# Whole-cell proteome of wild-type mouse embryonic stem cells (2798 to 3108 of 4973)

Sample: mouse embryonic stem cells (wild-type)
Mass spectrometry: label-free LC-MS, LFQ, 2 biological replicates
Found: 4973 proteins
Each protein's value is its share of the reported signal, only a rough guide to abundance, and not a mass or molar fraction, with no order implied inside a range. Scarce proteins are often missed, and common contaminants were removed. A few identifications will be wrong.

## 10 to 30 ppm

| Gene name | Description |
| --- | --- |
| 2700097O09Rik | RIKEN cDNA 2700097O09 gene |
| Aacs | Acetoacetyl-CoA synthetase |
| Aak1 | AP2-associated protein kinase 1 |
| Aar2 | Protein AAR2 homolog |
| Abcf3 | ATP-binding cassette sub-family F member 3 |
| Abhd10 | Palmitoyl-protein thioesterase ABHD10, mitochondrial |
| Acad11 | Acyl-CoA dehydrogenase family member 11 |
| Adat2 | tRNA-specific adenosine deaminase 2 |
| Afg3l1 | Mitochondrial inner membrane m-AAA protease component AFG3L1 |
| Akap8l | A-kinase anchor protein 8-like |
| Anxa1 | Annexin A1 |
| Ap1s1 | AP-1 complex subunit sigma-1A |
| Ap2s1 | AP-2 complex subunit sigma |
| Arfgap1 | ADP-ribosylation factor GTPase-activating protein 1 |
| Arfip1 | Arfaptin-1 |
| Arhgef7 | Rho guanine nucleotide exchange factor 7 |
| Arl6ip1 | ADP-ribosylation factor-like protein 6-interacting protein 1 |
| Arl8b | ADP-ribosylation factor-like protein 8B |
| Armt1 | Damage-control phosphatase ARMT1 |
| Ascc3 | Activating signal cointegrator 1 complex subunit 3 |
| Atg16l1 | Autophagy-related protein 16-1 |
| Atp6ap2 | Renin receptor |
| Atp6v0d1 | V-type proton ATPase subunit d 1 |
| Atp6v1d | V-type proton ATPase subunit D |
| Atp6v1f | V-type proton ATPase subunit F |
| AU018091 | Cationic amino acid transporter 5 |
| Babam2 | BRISC and BRCA1-A complex member 2 |
| Bacc1 | BPTF-associated chromatin complex component 1 |
| Baiap2 | BAR/IMD domain-containing adapter protein 2 |
| Blm | RecQ-like DNA helicase BLM |
| Blvra | Biliverdin reductase A |
| Brca1 | Breast cancer type 1 susceptibility protein homolog |
| Bri3bp | BRI3-binding protein |
| Bub1 | Mitotic checkpoint serine/threonine-protein kinase BUB1 |
| Bud13 | BUD13 homolog |
| Camsap3 | Calmodulin-regulated spectrin-associated protein 3 |
| Capns1 | Calpain small subunit 1 |
| Cbl | E3 ubiquitin-protein ligase CBL |
| Ccdc117 | Coiled-coil domain-containing protein 117 |
| Cdk5 | Cyclin-dependent kinase 5 |
| Cdk5rap2 | CDK5 regulatory subunit-associated protein 2 |
| Cep43 | Centrosomal protein 43 |
| Cfap20 | Cilia- and flagella-associated protein 20 |
| Chchd1 | Small ribosomal subunit protein mS37 |
| Chmp1b1/Chmp1b2 | Charged multivesicular body protein 1B1 |
| Clybl | Citramalyl-CoA lyase, mitochondrial |
| Cmtr1 | Cap-specific mRNA (nucleoside-2'-O-)-methyltransferase 1 |
| Cnot4 | CCR4-NOT transcription complex subunit 4 |
| Coa7 | Cytochrome c oxidase assembly factor 7 |
| Cog3 | Conserved oligomeric Golgi complex subunit 3 |
| Cog7 | Conserved oligomeric Golgi complex subunit 7 |
| Commd10 | COMM domain-containing protein 10 |
| Coq9 | Ubiquinone biosynthesis protein COQ9, mitochondrial |
| Coro7 | Coronin-7 |
| Csnk1d | Casein kinase I isoform delta |
| Cstf2t | Cleavage stimulation factor subunit 2 tau variant |
| Ctbp1 | C-terminal-binding protein 1 |
| Ctc1 | CST complex subunit CTC1 |
| Cwc25 | Pre-mRNA-splicing factor CWC25 homolog |
| Czib | CXXC motif containing zinc binding protein |
| Dab2ip | Disabled homolog 2-interacting protein |
| Dctn4 | Dynactin subunit 4 |
| Dcun1d5 | DCN1-like protein 5 |
| Degs1 | Sphingolipid delta(4)-desaturase DES1 |
| Dera | Deoxyribose-phosphate aldolase |
| Dna2 | DNA replication ATP-dependent helicase/nuclease DNA2 |
| Dnajc17 | DnaJ homolog subfamily C member 17 |
| Dock1 | Dedicator of cytokinesis protein 1 |
| Dpm1 | Dolichol-phosphate mannosyltransferase subunit 1 |
| Drap1 | Dr1-associated corepressor |
| Dusp12 | Dual specificity protein phosphatase 12 |
| Dync1li2 | Cytoplasmic dynein 1 light intermediate chain 2 |
| Echdc2 | Enoyl-CoA hydratase domain-containing protein 2, mitochondrial |
| Eea1 | Early endosome antigen 1 |
| Ehmt2 | Histone-lysine N-methyltransferase EHMT2 |
| Eif2s3y | Eukaryotic translation initiation factor 2 subunit 3, Y-linked |
| Eif4ebp2 | Eukaryotic translation initiation factor 4E-binding protein 2 |
| Ell | RNA polymerase II elongation factor ELL |
| Enoph1 | Enolase-phosphatase E1 |
| Ensa | Alpha-endosulfine |
| Ep400 | E1A-binding protein p400 |
| Eps8 | Epidermal growth factor receptor kinase substrate 8 |
| Eras | GTPase ERas |
| Ercc3 | General transcription and DNA repair factor IIH helicase/translocase subunit XPB |
| Ergic3 | Endoplasmic reticulum-Golgi intermediate compartment protein 3 |
| Ermp1 | Endoplasmic reticulum metallopeptidase 1 |
| Etfdh | Electron transfer flavoprotein-ubiquinone oxidoreductase, mitochondrial |
| Ethe1 | Persulfide dioxygenase ETHE1, mitochondrial |
| Exosc1 | Exosome complex component CSL4 |
| Eya3 | Protein phosphatase EYA3 |
| F6QH50 |  |
| Faim | Fas apoptotic inhibitory molecule 1 |
| Fam114a2 | Protein FAM114A2 |
| Fat1 | FAT atypical cadherin 1 |
| Fbxo2 | F-box only protein 2 |
| Fhl1 | Four and a half LIM domains protein 1 |
| Fhl3 | Four and a half LIM domains protein 3 |
| Fignl1 | Fidgetin-like protein 1 |
| Fiz1 | Flt3-interacting zinc finger protein 1 |
| Fntb | Protein farnesyltransferase subunit beta |
| Folr1 | Folate receptor alpha |
| Ftl1 | Ferritin light chain 1 |
| Gadd45gip1 | Large ribosomal subunit protein mL64 |
| Gak | Cyclin-G-associated kinase |
| Gale | UDP-glucose 4-epimerase |
| Galm | Galactose mutarotase |
| Gga3 | ADP-ribosylation factor-binding protein GGA3 |
| Gins3 | DNA replication complex GINS protein PSF3 |
| Golga2 | Golgin subfamily A member 2 |
| Golt1b | Vesicle transport protein GOT1B |
| Gpd1l | Glycerol-3-phosphate dehydrogenase 1-like protein |
| Gpn3 | GPN-loop GTPase 3 |
| Grtp1 | Growth hormone-regulated TBC protein 1 |
| Gss | Glutathione synthetase |
| Guk1 | Guanylate kinase |
| Hax1 | HCLS1-associated protein X-1 |
| Helb | DNA helicase B |
| Helz | Probable helicase with zinc finger domain |
| Hmgcl | Hydroxymethylglutaryl-CoA lyase, mitochondrial |
| Hook2 | Protein Hook homolog 2 |
| Htra2 | Serine protease HTRA2, mitochondrial |
| Ice1 | Little elongation complex subunit 1 |
| Ikbkb | Inhibitor of nuclear factor kappa-B kinase subunit beta |
| Ina | Alpha-internexin |
| Ints10 | Integrator complex subunit 10 |
| Ints11 | Integrator complex subunit 11 |
| Ints12 | Integrator complex subunit 12 |
| Ints2 | Integrator complex subunit 2 |
| Iqgap2 | Ras GTPase-activating-like protein IQGAP2 |
| Isg20l2 | Interferon-stimulated 20 kDa exonuclease-like 2 |
| Isy1 | Pre-mRNA-splicing factor ISY1 homolog |
| Katna1 | Katanin p60 ATPase-containing subunit A1 |
| Kdm4c | Lysine-specific demethylase 4C |
| Khdc3 | KH domain-containing protein 3 |
| Klc4 | Kinesin light chain 4 |
| L3mbtl2 | Lethal(3)malignant brain tumor-like protein 2 |
| Lama5 | Laminin subunit alpha-5 |
| Lias | Lipoyl synthase, mitochondrial |
| Llph | Protein LLP homolog |
| Lpp | Lipoma-preferred partner homolog |
| Lsm3 | U6 snRNA-associated Sm-like protein LSm3 |
| Lztfl1 | Leucine zipper transcription factor-like protein 1 |
| Map7 | Ensconsin |
| Mastl | Serine/threonine-protein kinase greatwall |
| Med1 | Mediator of RNA polymerase II transcription subunit 1 |
| Memo1 | Protein MEMO1 |
| Mfge8 | Lactadherin |
| Mfn1 | Mitofusin-1 |
| Mgmt | Methylated-DNA--protein-cysteine methyltransferase |
| Mlh1 | DNA mismatch repair protein Mlh1 |
| Morc2a | ATPase MORC2A |
| Mpdu1 | Mannose-P-dolichol utilization defect 1 protein |
| Mrpl13 | Large ribosomal subunit protein uL13m |
| Mrpl14 | Large ribosomal subunit protein uL14m |
| Mrpl22 | Large ribosomal subunit protein uL22m |
| Mrpl32 | Large ribosomal subunit protein bL32m |
| Mrpl4 | Large ribosomal subunit protein uL4m |
| Mrpl49 | Large ribosomal subunit protein mL49 |
| Mrpl53 | Large ribosomal subunit protein mL53 |
| Mrps16 | Small ribosomal subunit protein bS16m |
| Mrps34 | Small ribosomal subunit protein mS34 |
| Mtmr9 | Myotubularin-related protein 9 |
| Mydgf | Myeloid-derived growth factor |
| Myof | Myoferlin |
| N4bp2 | NEDD4-binding protein 2-like 2 |
| Nadk2 | NAD kinase 2, mitochondrial |
| Napg | Gamma-soluble NSF attachment protein |
| Ncapd3 | Condensin-2 complex subunit D3 |
| Ndufa6 | NADH dehydrogenase [ubiquinone] 1 alpha subcomplex subunit 6 |
| Ndufaf7 | Protein arginine methyltransferase NDUFAF7, mitochondrial |
| Ndufc2 | NADH dehydrogenase [ubiquinone] 1 subunit C2 |
| Ndufs8 | NADH dehydrogenase [ubiquinone] iron-sulfur protein 8, mitochondrial |
| Nelfcd | Negative elongation factor D |
| Nfrkb | Nuclear factor related to kappa-B-binding protein |
| Nfyc | Nuclear transcription factor Y subunit gamma |
| Nhlrc2 | NHL repeat-containing protein 2 |
| Niban2 | Protein Niban 2 |
| Nipsnap2 | Protein NipSnap homolog 2 |
| Nme7 | Nucleoside diphosphate kinase homolog 7 |
| Nova2 | RNA-binding protein Nova-2 |
| Nsl1 | Kinetochore-associated protein NSL1 homolog |
| Nsrp1 | Nuclear speckle splicing regulatory protein 1 |
| Nsun5 | 28S rRNA (cytosine-C(5))-methyltransferase |
| Nt5c2 | Cytosolic purine 5'-nucleotidase |
| Ntmt1 | N-terminal Xaa-Pro-Lys N-methyltransferase 1 |
| Nubp2 | Cytosolic Fe-S cluster assembly factor NUBP2 |
| Nudt4 | Diphosphoinositol polyphosphate phosphohydrolase 2 |
| Ogfr | Opioid growth factor receptor |
| Ooep | Oocyte-expressed protein homolog |
| Osbpl11 | Oxysterol-binding protein-related protein 11 |
| Osbpl9 | Oxysterol-binding protein-related protein 9 |
| P3h1 | Prolyl 3-hydroxylase 1 |
| Pakap | PALM2-AKAP2 fusion protein |
| Parvb | Beta-parvin |
| Patz1 | POZ (BTB) and AT hook-containing zinc finger 1 |
| Pcbp4 | Poly(rC)-binding protein 4 |
| Pcf11 | Pre-mRNA cleavage complex 2 protein Pcf11 |
| Pcgf6 | Polycomb group RING finger protein 6 |
| Pclaf | PCNA-associated factor |
| Pdcl | Phosducin-like protein |
| Pdk3 | [Pyruvate dehydrogenase (acetyl-transferring)] kinase isozyme 3, mitochondrial |
| Pef1 | Peflin |
| Peg10 | Retrotransposon-derived protein PEG10 |
| Pex5 | Peroxisomal targeting signal 1 receptor |
| Phpt1 | 14 kDa phosphohistidine phosphatase |
| Pias2 | E3 SUMO-protein ligase PIAS2 |
| Pmvk | Phosphomevalonate kinase |
| Poglut1 | Protein O-glucosyltransferase 1 |
| Pold3 | DNA polymerase delta subunit 3 |
| Ppic | Peptidyl-prolyl cis-trans isomerase C |
| Ppif | Peptidyl-prolyl cis-trans isomerase F, mitochondrial |
| Ppp1r21 | Protein phosphatase 1 regulatory subunit 21 |
| Ppp2r2d | Serine/threonine-protein phosphatase 2A 55 kDa regulatory subunit B delta isoform |
| Prcc | Papillary Renal Cell carcinoma (Translocation-associated) |
| Prcp | Lysosomal Pro-X carboxypeptidase |
| Prkra | Interferon-inducible double-stranded RNA-dependent protein kinase activator A |
| Prmt6 | Protein arginine N-methyltransferase 6 |
| Prorsd1 | Prolyl-tRNA synthetase associated domain-containing protein 1 |
| Prps2 | Ribose-phosphate pyrophosphokinase 2 |
| Prpsap2 | Phosphoribosyl pyrophosphate synthase-associated protein 2 |
| Psmg3 | Proteasome assembly chaperone 3 |
| Ptbp2 | Polypyrimidine tract-binding protein 2 |
| Pum2 | Pumilio homolog 2 |
| Purb | Transcriptional regulator protein Pur-beta |
| Pus7l | Pseudouridylate synthase PUS7L |
| Q6PIU9 | Uncharacterized protein FLJ45252 homolog |
| Qtrt2 | Queuine tRNA-ribosyltransferase accessory subunit 2 |
| Rab21 | Ras-related protein Rab-21 |
| Rad51ap1 | RAD51-associated protein 1 |
| Raf1 | RAF proto-oncogene serine/threonine-protein kinase |
| Ralb | Ras-related protein Ral-B |
| Ranbp10 | Ran-binding protein 10 |
| Rap2c | Ras-related protein Rap-2c |
| Renbp | N-acylglucosamine 2-epimerase |
| Rheb | GTP-binding protein Rheb |
| Ric8a | Chaperone Ric-8A |
| Riok3 | Serine/threonine-protein kinase RIO3 |
| Rnf7 | RING-box protein 2 |
| Rpp25 | Ribonuclease P protein subunit p25 |
| Rpp38 | Ribonuclease P protein subunit p38 |
| Rprd1a | Regulation of nuclear pre-mRNA domain-containing protein 1A |
| Rras2 | Ras-related protein R-Ras2 |
| Rrp36 | Ribosomal RNA processing protein 36 homolog |
| Samd1 | Sterile alpha motif domain-containing protein 1 |
| Sec14l1 | SEC14-like protein 1 |
| Sec24a | Protein transport protein Sec24A |
| Setd1a | Histone-lysine N-methyltransferase SETD1A |
| Setd3 | Actin-histidine N-methyltransferase |
| Sgo2a | Shugoshin 2A |
| Sh3gl2 | Endophilin-A1 |
| Shc1 | SHC-transforming protein 1 |
| Slain1 | SLAIN motif-containing protein 1 |
| Slc1a5 | Neutral amino acid transporter B(0) |
| Slc25a20 | Mitochondrial carnitine/acylcarnitine carrier protein |
| Slc35f2 | Solute carrier family 35 member F2 |
| Slc7a1 | High affinity cationic amino acid transporter 1 |
| Slirp | SRA stem-loop-interacting RNA-binding protein, mitochondrial |
| Smad2 | Mothers against decapentaplegic homolog 2 |
| Smad4 | Mothers against decapentaplegic homolog 4 |
| Smg1 | Serine/threonine-protein kinase SMG1 |
| Smg8 | Nonsense-mediated mRNA decay factor SMG8 |
| Smtnl2 | Smoothelin-like protein 2 |
| Snx12 | Sorting nexin-12 |
| Srgap2 | SLIT-ROBO Rho GTPase-activating protein 2 |
| Sri | Sorcin |
| Stk4 | Serine/threonine-protein kinase 4 |
| Surf2 | Surfeit locus protein 2 |
| Taf5l | TAF5-like RNA polymerase II p300/CBP-associated factor-associated factor 65 kDa subunit 5L |
| Taf6 | Transcription initiation factor TFIID subunit 6 |
| Tamm41 | Phosphatidate cytidylyltransferase, mitochondrial |
| Tango6 | Transport and Golgi organization protein 6 homolog |
| Tbc1d10b | TBC1 domain family member 10B |
| Tdp2 | Tyrosyl-DNA phosphodiesterase 2 |
| Terf1 | Telomeric repeat-binding factor 1 |
| Terf2ip | Telomeric repeat-binding factor 2-interacting protein 1 |
| Tgm2 | Protein-glutamine gamma-glutamyltransferase 2 |
| Thoc3 | THO complex subunit 3 |
| Timm17b | Mitochondrial import inner membrane translocase subunit Tim17-B |
| Tle4/Tle1 | Transducin-like enhancer protein 4 |
| Tm9sf3 | Transmembrane 9 superfamily member 3 |
| Tmed7 | Transmembrane emp24 domain-containing protein 7 |
| Tmx3 | Protein disulfide-isomerase TMX3 |
| Tor1aip2 | Torsin-1A-interacting protein 2 |
| Trappc11 | Trafficking protein particle complex subunit 11 |
| Trmt10c | tRNA methyltransferase 10 homolog C |
| Tsc22d2 | TSC22 domain family protein 2 |
| Ttc33 | Tetratricopeptide repeat protein 33 |
| Tubg1/Tubg2 | Tubulin gamma-1 chain |
| Tubgcp2 | Gamma-tubulin complex component 2 |
| Uap1l1 | UDP-N-acetylhexosamine pyrophosphorylase-like protein 1 |
| Ube3c | Ubiquitin-protein ligase E3C |
| Ublcp1 | Ubiquitin-like domain-containing CTD phosphatase 1 |
| Ubxn4 | UBX domain-containing protein 4 |
| Unc119b | Protein unc-119 homolog B |
| Upf3b | UPF3 regulator of nonsense transcripts homolog B (yeast) |
| Uqcc5 | Ubiquinol-cytochrome c reductase complex assembly factor 5 |
| Usp38 | Ubiquitin carboxyl-terminal hydrolase 38 |
| Vcpip1 | Deubiquitinating protein VCPIP1 |
| Vma22 | Vacuolar ATPase assembly protein VMA22 |
| Vps13c | Intermembrane lipid transfer protein VPS13C |
| Vps51 | Vacuolar protein sorting-associated protein 51 homolog |
| Washc1 | WASH complex subunit 1 |
| Washc4 | WASH complex subunit 4 |
| Wdr11 | WD repeat-containing protein 11 |
| Zc3h13 | Zinc finger CCCH domain-containing protein 13 |
| Zfand6 | AN1-type zinc finger protein 6 |
| Zfp217 | Zinc finger protein 217 |
| Zmynd8 | Zinc finger, MYND-type containing 8 |
| Znf330 | Zinc finger protein 330 |
| Znf532 | Zinc finger protein 532 |
| Znf568 | Zinc finger protein 568 |